**REF/SRPP-like protein Os05g0151300/LOC_Os05g05940 (Os05g0151300) in Oryza sativa [Q9FRA7]**

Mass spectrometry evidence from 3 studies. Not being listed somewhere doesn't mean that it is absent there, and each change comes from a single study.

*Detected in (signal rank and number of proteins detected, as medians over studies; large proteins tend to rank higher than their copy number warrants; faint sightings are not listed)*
• seed; #2300 of 6000 (1 study)
• leaf; #2700 of 6200 (3 studies, 380 to 4800)

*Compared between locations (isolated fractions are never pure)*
• seed vs leaf — Oryza sativa — 2.8-fold higher (n=3)